Title: C2 domain-containing protein (tmem-24) in Caenorhabditis elegans [H2KYE1]

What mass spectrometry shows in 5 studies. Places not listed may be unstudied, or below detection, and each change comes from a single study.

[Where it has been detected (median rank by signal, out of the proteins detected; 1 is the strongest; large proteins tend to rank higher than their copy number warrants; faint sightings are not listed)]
• whole animal [rank 2200 of 5500 (2 studies, 1900 to 2600)]
• whole organism [rank 2900 of 5200 (2 studies, 2800 to 3000)]

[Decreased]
• ufd-3 mutant vs wild type — whole Caenorhabditis elegans worms — 3x (n=3)

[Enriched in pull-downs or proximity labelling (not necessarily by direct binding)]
• SUTU-7::TurboID pull-down vs rab-3 promoter TurboID control pull-down — streptavidin pull-downs from whole-worm lysates of Caenorhabditis elegans — quantified only in SUTU-7 TurboID (n=3)